== VAPB (MSP domain-containing protein), Gallus gallus ==

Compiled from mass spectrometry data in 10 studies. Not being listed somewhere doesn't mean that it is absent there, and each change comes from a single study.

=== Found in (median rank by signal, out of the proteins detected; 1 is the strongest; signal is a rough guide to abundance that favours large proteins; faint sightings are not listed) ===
* brain | no. 390 of 6300 (1 study)
* bursa of Fabricius (Gallus gallus with Reticuloendotheliosis virus) | no. 870 of 5600 (1 study)
* liver | no. 740 of 3300 (2 studies, 660 to 830)
* DT40 cells | no. 940 of 5100 (2 studies, 470 to 1400)
* embryonic fibroblasts | no. 810 of 2300 (1 study)
* skeletal muscle | no. 650 of 1000 (1 study)
* midbrain | no. 2600 of 5800 (1 study)

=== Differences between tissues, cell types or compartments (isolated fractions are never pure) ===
* Gallus gallus embryo cells | migrasomes (collagen) vs cell body | 2× lower (n=3)
* Gallus gallus embryo cells | migrasomes (trypsin) vs cell body | 2.1× lower (n=2)

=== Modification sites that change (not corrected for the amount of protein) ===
* S156 phosphorylation (F1NSW0): chicken embryos (blastoderm) | cold storage at 16 °C for 1 day vs fresh | 2× higher (n=3)
* S156 phosphorylation (F1NSW0): chicken embryos (blastoderm) | diapause (cold storage at 16 °C for about a week) vs fresh | 2× higher (n=3)
* S156 phosphorylation (F1NSW0): chicken embryos (blastoderm) | 4 h incubation at 37.8 °C vs diapause | 2.1× lower (n=3)